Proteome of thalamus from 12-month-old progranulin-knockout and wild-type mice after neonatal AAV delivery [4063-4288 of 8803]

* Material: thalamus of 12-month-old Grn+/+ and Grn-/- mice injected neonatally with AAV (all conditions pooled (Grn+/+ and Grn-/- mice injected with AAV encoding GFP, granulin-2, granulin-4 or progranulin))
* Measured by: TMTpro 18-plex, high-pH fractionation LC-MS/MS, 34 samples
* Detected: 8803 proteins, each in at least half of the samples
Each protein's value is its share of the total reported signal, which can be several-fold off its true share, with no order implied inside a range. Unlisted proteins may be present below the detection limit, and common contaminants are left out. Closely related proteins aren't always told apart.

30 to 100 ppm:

| gene | name |
| --- | --- |
| Abhd11 | sn-1-specific diacylglycerol lipase ABHD11 |
| Acta2 | Uncharacterized protein |
| Adgra1 | Adhesion G protein-coupled receptor A1 |
| Adgrg1 | Adhesion G-protein coupled receptor G1 |
| Adhfe1 | Hydroxyacid-oxoacid transhydrogenase, mitochondrial |
| Adissp | Adipose-secreted signaling protein |
| Agt | Angiotensinogen |
| Ankrd13a | Ankyrin repeat domain-containing protein 13A |
| Ankrd13d | Ankyrin repeat domain-containing protein 13D |
| Anp32e | Acidic leucine-rich nuclear phosphoprotein 32 family member E |
| Apip | Methylthioribulose-1-phosphate dehydratase |
| Arf4 | ADP-ribosylation factor 4 |
| Arih2 | E3 ubiquitin-protein ligase ARIH2 |
| Arl6ip1 | ADP-ribosylation factor-like 6 interacting protein 1 |
| Atg2a | Autophagy-related protein 2 homolog A |
| Atg4c | Cysteine protease |
| Atg5 | Autophagy protein 5 |
| Atp11c | Phospholipid-transporting ATPase |
| ATP8 | ATP synthase protein 8 |
| B2m | Beta-2-microglobulin |
| Bnip1 | Vesicle transport protein SEC20 |
| Bok | Bcl-2-related ovarian killer protein |
| Bsdc1 | BSD domain-containing protein 1 |
| C2cd4c | C2 calcium-dependent domain-containing protein 4C |
| Cacna1g | Voltage-dependent T-type calcium channel subunit alpha |
| Cacnb3 | Voltage-dependent L-type calcium channel subunit beta-3 |
| Camlg | Guided entry of tail-anchored proteins factor CAMLG |
| Castor2 | Cytosolic arginine sensor for mTORC1 subunit 2 |
| Ccdc127 | Coiled-coil domain-containing protein 127 |
| Ccdc141 | Coiled-coil domain-containing protein 141 |
| Ccdc9 | Coiled-coil domain-containing protein 9 |
| Ccsap | Centriole, cilia and spindle-associated protein |
| Cd38 | ADP-ribosyl cyclase/cyclic ADP-ribose hydrolase 1 |
| Cdc73 | Parafibromin |
| Cdh18 | Cadherin 18 |
| Cdh6 | Cadherin-6 |
| Cdh8 | Cadherin-8 |
| Cfdp1 | Craniofacial development protein 1 |
| Chat | Choline O-acetyltransferase |
| Chtop | Chromatin target of PRMT1 protein |
| Clic1 | Chloride intracellular channel protein 1 |
| Cnot3 | CCR4-NOT transcription complex subunit 3 |
| Cnpy3 | Protein canopy homolog 3 |
| Coa6 | Cytochrome c oxidase assembly factor 6 homolog |
| Cog7 | Conserved oligomeric Golgi complex subunit 7 |
| Commd10 | COMM domain-containing protein 10 |
| Commd2 | COMM domain-containing protein 2 |
| Commd8 | COMM domain-containing protein 8 |
| COX1 | Cytochrome c oxidase subunit 1 |
| Cox6a1 | Cytochrome c oxidase subunit 6A1, mitochondrial |
| Cstf3 | Cleavage stimulation factor subunit 3 |
| Ctnna3 | Alpha-T-catenin |
| Cuta | Protein CutA |
| D3Ertd751e | UPF0462 protein C4orf33 homolog |
| Dcaf8 | DDB1- and CUL4-associated factor 8 |
| Dcc | Netrin receptor DCC |
| Dcun1d3 | DCN1-like protein 3 |
| Dcxr | L-xylulose reductase |
| Ddrgk1 | DDRGK domain-containing protein 1 |
| Depdc5 | GATOR1 complex protein DEPDC5 |
| Dkk3 | Dickkopf-related protein 3 |
| Dnajb12 | DnaJ homolog subfamily B member 12 |
| Dvl3 | Segment polarity protein dishevelled homolog DVL-3 |
| Ehd2 | EH domain-containing protein 2 |
| Erap1 | Endoplasmic reticulum aminopeptidase 1 |
| Ergic3 | Endoplasmic reticulum-Golgi intermediate compartment protein 3 |
| Etnk1 | Ethanolamine kinase 1 |
| Ewsr1 | RNA-binding protein EWS |
| Fam185a | Protein FAM185A |
| Fam241b | Protein FAM241B |
| Fbxl2 | F-box/LRR-repeat protein 2 |
| Fbxo6 | F-box only protein 6 |
| Ferry3 | FERRY endosomal RAB5 effector complex subunit 3 |
| Frmd8 | FERM domain-containing protein 8 |
| Galnt16 | Polypeptide N-acetylgalactosaminyltransferase |
| Galnt17 | Polypeptide N-acetylgalactosaminyltransferase 17 |
| Galnt2 | Polypeptide N-acetylgalactosaminyltransferase |
| Gba1 | Lysosomal acid glucosylceramidase |
| Ghitm | Growth hormone-inducible transmembrane protein |
| Golga1 | Golgin subfamily A member 1 |
| Golga7 | Golgin subfamily A member 7 |
| Gopc | Golgi-associated PDZ and coiled-coil motif-containing protein |
| Grcc10 | Protein C10 |
| Hapln3 | Hyaluronan and proteoglycan link protein 3 |
| Htatip2 | Protein HTATIP2 |
| Icam5 | Intercellular adhesion molecule 5 |
| Ikbkg | NF-kappa-B essential modulator |
| Irf3 | IRF tryptophan pentad repeat domain-containing protein |
| Itpka | Inositol-trisphosphate 3-kinase A |
| Jak1 | Tyrosine-protein kinase |
| Kank4 | KN motif and ankyrin repeat domain-containing protein 4 |
| Kcmf1 | E3 ubiquitin-protein ligase KCMF1 |
| Kcna4 | Potassium voltage-gated channel subfamily A member 4 |
| Kcnc3 | Voltage-gated potassium channel KCNC3 |
| Kcnip3 | Calsenilin |
| Kcnn2 | Small conductance calcium-activated potassium channel protein 2 |
| Kif13b | Kinesin family member 13B |
| Krt8 | Keratin, type II cytoskeletal 8 |
| Ksr2 | Kinase suppressor of Ras 2 |
| Lamtor5 | Ragulator complex protein LAMTOR5 |
| Larp4b | La-related protein 4B |
| Larp6 | La-related protein 6 |
| Letmd1 | LETM1 domain-containing protein 1 |
| Lin7b | Protein lin-7 homolog B |
| Lpcat1 | Lysophosphatidylcholine acyltransferase 1 |
| Lrrc49 | Leucine-rich repeat-containing protein 49 |
| Lsm6 | U6 snRNA-associated Sm-like protein LSm6 |
| Lxn | Latexin |
| Map3k7 | Mitogen-activated protein kinase kinase kinase 7 |
| Mavs | Mitochondrial antiviral-signaling protein |
| Mettl7a1 | Methyltransferase-like 7A1 |
| Mlst8 | Target of rapamycin complex subunit LST8 |
| Mrpl10 | Large ribosomal subunit protein uL10m |
| Mrpl19 | Large ribosomal subunit protein bL19m |
| Mrps10 | Small ribosomal subunit protein uS10m |
| Mrps15 | Small ribosomal subunit protein uS15m |
| Mtres1 | Mitochondrial transcription rescue factor 1 |
| Mvd | Diphosphomevalonate decarboxylase |
| Myl4 | Myosin light chain 4 |
| Nap1l5 | Nucleosome assembly protein 1-like 5 |
| Nars2 | Asparaginyl-tRNA synthetase |
| Ncbp2 | Nuclear cap-binding protein subunit 2 |
| Ndufa1 | NADH dehydrogenase [ubiquinone] 1 alpha subcomplex subunit 1 |
| Nes | Nestin |
| Nhsl1 | NHS-like protein 1 |
| Npepl1 | Probable aminopeptidase NPEPL1 |
| Nufip2 | FMR1-interacting protein NUFIP2 |
| Nup153 | Nucleoporin 153 |
| Osbpl3 | Oxysterol-binding protein |
| Osgep | Probable tRNA N6-adenosine threonylcarbamoyltransferase |
| Oxnad1 | Oxidoreductase NAD-binding domain-containing protein 1 |
| Parva | Alpha-parvin |
| Paxbp1 | PAX3- and PAX7-binding protein 1 |
| Pcbd1 | Pterin-4-alpha-carbinolamine dehydratase |
| Pcdhac2 | Protocadherin alpha C2 |
| Pcna | Proliferating cell nuclear antigen |
| Pdcl3 | Phosducin-like protein 3 |
| Pfdn4 | Prefoldin subunit 4 |
| Pik3r2 | Phosphatidylinositol 3-kinase regulatory subunit beta |
| Pip4p1 | Phosphatidylinositol-4,5-bisphosphate 4-phosphatase |
| Pla2g6 | 85/88 kDa calcium-independent phospholipase A2 |
| Plekha7 | Pleckstrin homology domain-containing family A member 7 |
| Pltp | Phospholipid transfer protein |
| Plxdc2 | Plexin domain-containing protein 2 |
| Pnck | Protein kinase domain-containing protein |
| Ppfia1 | Ppfia1 protein |
| Ppp1r16a | Protein phosphatase 1 regulatory subunit 16A |
| Prkaa2 | 5'-AMP-activated protein kinase catalytic subunit alpha-2 |
| Prpf3 | U4/U6 small nuclear ribonucleoprotein Prp3 |
| Prpf31 | U4/U6 small nuclear ribonucleoprotein Prp31 |
| Ptcd2 | Pentatricopeptide repeat-containing protein 2, mitochondrial |
| Ptpdc1 | Protein tyrosine phosphatase domain-containing protein 1 |
| Ptpn1 | Uncharacterized protein |
| Ptprt | Receptor-type tyrosine-protein phosphatase T |
| Pts | 6-pyruvoyl tetrahydrobiopterin synthase |
| Pxn | Paxillin |
| Q91WE4 | UPF0729 protein C18orf32 homolog |
| Rab15 | Ras-related protein Rab-15 |
| Rab2b | Ras-related protein Rab-2B |
| Rap1b | Ras-related protein Rap-1b |
| Rapgef1 | Rap guanine nucleotide exchange factor (GEF) 1 |
| Retreg2 | Reticulophagy regulator 2 |
| Rgs7bp | Regulator of G-protein signaling 7-binding protein |
| Rimoc1 | RAB7A-interacting MON1-CCZ1 complex subunit 1 |
| Rint1 | RAD50-interacting protein 1 |
| Rmnd1 | Required for meiotic nuclear division protein 1 homolog |
| Rnf114 | E3 ubiquitin-protein ligase RNF114 |
| Rpl14-ps1 | Ribosomal protein L14 |
| Rpl22 | Large ribosomal subunit protein eL22 |
| Rplp1 | Large ribosomal subunit protein P1 |
| Rprd2 | Regulation of nuclear pre-mRNA domain-containing protein 2 |
| Rras2 | Ras-related protein R-Ras2 |
| Rwdd1 | RWD domain-containing protein 1 |
| Sbf2 | Myotubularin-related protein 13 |
| Sdhc | Succinate dehydrogenase complex, subunit C, integral membrane protein |
| Sec11a | Signal peptidase complex catalytic subunit SEC11 |
| Sec61b | Protein transport protein Sec61 subunit beta |
| Septin10 | Septin-10 |
| Serpinb1b | Leukocyte elastase inhibitor B |
| Serpini1 | Neuroserpin |
| Sf3a2 | Splicing factor 3A subunit 2 |
| Slc25a19 | Mitochondrial thiamine pyrophosphate carrier |
| Slc25a31 | ADP/ATP translocase 4 |
| Slc25a40 | Mitochondrial glutathione transporter SLC25A40 |
| Slc43a2 | Large neutral amino acids transporter small subunit 4 |
| Slc6a5 | Transporter |
| Slirp | SRA stem-loop-interacting RNA-binding protein, mitochondrial |
| Smg1 | Serine/threonine-protein kinase SMG1 |
| Sntb2 | Beta-2-syntrophin |
| Snx9 | Sorting nexin-9 |
| Specc1l | Cytospin-A |
| Sqstm1 | Sequestosome-1 |
| Srp14 | Signal recognition particle 14 kDa protein |
| Stambp | MPN domain-containing protein |
| Sumo1 | Small ubiquitin-related modifier 1 |
| Surf1 | SURF1-like protein |
| Taf15 | TAF15 RNA polymerase II, TATA box binding protein (TBP)-associated factor |
| TIAM2 | TIAM2 |
| Timp2 | Metalloproteinase inhibitor 2 |
| Tmem126a | Transmembrane protein 126A |
| Tmem132e | Transmembrane protein 132E |
| Tmem63c | Osmosensitive cation channel TMEM63C |
| Tmem87a | Transmembrane protein 87A |
| Tpd52l1 | Tumor protein D53 |
| Trmt112 | Multifunctional methyltransferase subunit TRM112-like protein |
| Trmu | Mitochondrial tRNA-specific 2-thiouridylase 1 |
| Tstd3 | Thiosulfate sulfurtransferase/rhodanese-like domain-containing protein 3 |
| Ttc27 | Tetratricopeptide repeat protein 27 |
| Ttc38 | Tetratricopeptide repeat protein 38 |
| Ttpal | Alpha-tocopherol transfer protein-like |
| Ttr | Transthyretin |
| Tusc3 | Dolichyl-diphosphooligosaccharide--protein glycosyltransferase subunit TUSC3 |
| Txlna | Alpha-taxilin |
| Ubl3 | Ubiquitin-like protein 3 |
| Ubxn2b | UBX domain-containing protein 2B |
| Ubxn4 | UBX domain-containing protein 4 |
| Uevld | Ubiquitin-conjugating enzyme E2 variant 3 |
| Ufsp2 | Ufm1-specific protease 2 |
| Ugt8 | 2-hydroxyacylsphingosine 1-beta-galactosyltransferase |
| Usp39 | Ubiquitin carboxyl-terminal hydrolase 39 |
| Vars2 | Valine--tRNA ligase, mitochondrial |
| Vwa5b1 | von Willebrand factor A domain-containing protein 5B1 |
| Wdr20 | WD repeat-containing protein 20 |
| Wdr45b | WD repeat domain phosphoinositide-interacting protein 3 |
| Zc3h14 | Zinc finger CCCH domain-containing protein 14 |
| Zdhhc17 | Palmitoyltransferase ZDHHC17 |